## PE 22:6_18:0

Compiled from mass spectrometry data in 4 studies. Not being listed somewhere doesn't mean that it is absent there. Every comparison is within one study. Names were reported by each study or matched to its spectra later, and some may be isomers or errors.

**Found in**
U2OS cells (Homo sapiens) | 1 study
liver (Macaca fascicularis) | 1 study
blood serum (Macaca fascicularis) | 1 study
hepatic portal vein serum (Macaca fascicularis) | 1 study
lung (Mus musculus) | 1 study
lung (Mus musculus with Mycobacterium tuberculosis) | 1 study
CD8+ T cells (Mus musculus) | 1 study

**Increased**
lung of adult female BALB/c mice | 12 weeks after Mycobacterium tuberculosis infection vs uninfected | 1.6-fold (n=5)

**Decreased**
peripheral blood serum of aged male cynomolgus macaques | high-fat high-sugar diet vs chow diet control | 2.6-fold (n=3)